**PP_5114 – Ribosomal RNA small subunit methyltransferase D in Pseudomonas putida**

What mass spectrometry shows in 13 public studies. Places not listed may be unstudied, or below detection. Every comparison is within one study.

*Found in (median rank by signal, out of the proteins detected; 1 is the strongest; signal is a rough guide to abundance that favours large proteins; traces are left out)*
cultured cells | #1200 of 1900 (12 studies, middle half 1100 to 1300)

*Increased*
isoprenol vs no isoprenol [Pseudomonas putida KT2440 strain HGL0638 cultured in M9 glucose medium]: 1.7× (n=3)
48 h vs 8 h in deepwell plates [Pseudomonas putida KT2440 engineered strain 2595]: 1.7× (n=3)

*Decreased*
CRISPRi PP_0812+PP_0813+PP_0814 vs control strain [Pseudomonas putida KT2440 CRISPRi strains engineered for isoprenol production]: 2.7× (n=3)